# Gallus gallus RAVER2 (Uncharacterized protein) [A0A1D5P0I3]

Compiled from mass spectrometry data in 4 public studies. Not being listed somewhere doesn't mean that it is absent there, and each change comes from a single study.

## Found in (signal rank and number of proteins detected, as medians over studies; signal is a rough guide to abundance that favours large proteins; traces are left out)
- midbrain | #3100 of 5800 (1 study)
- chondrogenic micromass culture | #3800 of 5900 (1 study)
- bursa of Fabricius (Gallus gallus with Reticuloendotheliosis virus) | #3900 of 5600 (1 study)

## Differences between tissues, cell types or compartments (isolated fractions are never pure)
- migrasomes (trypsin) vs cell body — Gallus gallus embryo cells — 1.6× lower (n=2)